HSP90AB1 (Heat shock protein 90 alpha family class B member 1) in Sus scrofa [A0A286ZKC5]

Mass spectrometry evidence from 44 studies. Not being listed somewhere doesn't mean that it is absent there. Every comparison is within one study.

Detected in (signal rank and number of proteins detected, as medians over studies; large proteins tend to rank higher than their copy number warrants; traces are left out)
  pituitary gland	rank 10 of 6400 (1 study)
  jejunum (Sus scrofa domesticus with Porcine epidemic diarrhea virus)	rank 11 of 1300 (1 study)
  pancreatic ductal organoids	rank 29 of 8300 (1 study)
  IPEC-J2 cells (Sus scrofa with Salmonella enterica)	rank 15 of 2100 (1 study)
  IPEC-J2 cells	rank 15 of 2000 (1 study)
  peripheral blood mononuclear cells	rank 19 of 2800 (1 study)
  cerebral cortex	rank 28 of 4600 (1 study)
  jejunum	rank 17 of 1300 (1 study)
  duodenum	rank 28 of 3500 (1 study)
  cecum	rank 29 of 3500 (1 study)
  caudate nucleus	rank 41 of 5100 (1 study)
  jejunum	rank 36 of 3500 (1 study)
  proximal colon	rank 38 of 3500 (1 study)
  anterior pituitary cells	rank 57 of 6400 (1 study)
  stomach pylorus	rank 42 of 3000 (1 study)
  ileum	rank 44 of 3300 (1 study)
  breast	rank 44 of 2200 (1 study)
  right atrium	rank 79 of 5200 (1 study)
  endometrium	rank 80 of 5100 (1 study)
  left ventricle	rank 80 of 5000 (1 study)
  stomach fundus	rank 59 of 2400 (1 study)
  left atrium	rank 90 of 5200 (1 study)
  granulosa cells	rank 80 of 3700 (2 studies, 43 to 120)
  right ventricle	rank 94 of 5000 (1 study)
  distal colon	rank 75 of 3200 (1 study)
  oocytes	rank 64 of 1700 (1 study)
  airway leukocytes	rank 86 of 2400 (1 study)
  pancreas	rank 140 of 6500 (2 studies, 120 to 160)
  lung lower lobe	rank 180 of 3200 (1 study)
  liver	rank 190 of 3700 (2 studies, 53 to 330)
  lung upper lobe	rank 180 of 2900 (1 study)
  kidney	rank 200 of 3300 (1 study)
  lung	rank 240 of 4200 (2 studies, 120 to 350)
  longissimus dorsi muscle	rank 270 of 5100 (1 study)
  skeletal muscle	rank 220 of 1900 (2 studies, 160 to 280)
  lung	rank 370 of 4600 (1 study)
  heart left ventricle	rank 310 of 2400 (2 studies, 220 to 410)
  small intestine submucosa	rank 240 of 1300 (1 study)
  blood plasma	rank 310 of 1000 (1 study)
  bladder urothelium	rank 220 of 490 (1 study)
  artery	rank 500 of 2100 (1 study)
  articular cartilage	rank 250 of 520 (1 study)
  heart	rank 580 of 2400 (1 study)
  heart	rank 460 of 1400 (1 study)
  sperm	rank 490 of 1500 (2 studies, 470 to 510)
  vocal fold	rank 520 of 1600 (1 study)
  fermented sausage (Sus scrofa with Lactococcus lactis)	rank 660 of 1900 (1 study)
  cerebrospinal fluid	rank 490 of 740 (1 study)
  glomerulus	rank 690 of 1400 (1 study)
  sperm	rank 830 of 1700 (1 study)

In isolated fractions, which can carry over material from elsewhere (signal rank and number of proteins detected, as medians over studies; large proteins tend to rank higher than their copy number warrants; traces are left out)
  kidney, cytosol	rank 30 of 1600 (1 study)
  liver, cytosol	rank 46 of 1300 (1 study)
  oviductal fluid, extracellular vesicles	rank 18 of 180 (1 study)
  liver, microsomes	rank 120 of 1600 (1 study)
  gastric parietal cells, tubulovesicles	rank 240 of 2400 (1 study)
  small intestine, extracellular matrix	rank 130 of 700 (1 study)
  gastric parietal cells, stimulation-associated vesicles	rank 290 of 2400 (1 study)
  liver, microsomes	rank 280 of 1800 (1 study)
  breast, decellularized extracellular matrix	rank 370 of 1300 (1 study)
  artery, decellularized extracellular matrix	rank 570 of 2400 (1 study)

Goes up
  abdominal sepsis with early APRV vs sham laparotomy [blood plasma of female Yorkshire pigs depleted of abundant proteins, 36 h into the experiment]: 2.8x (n=4)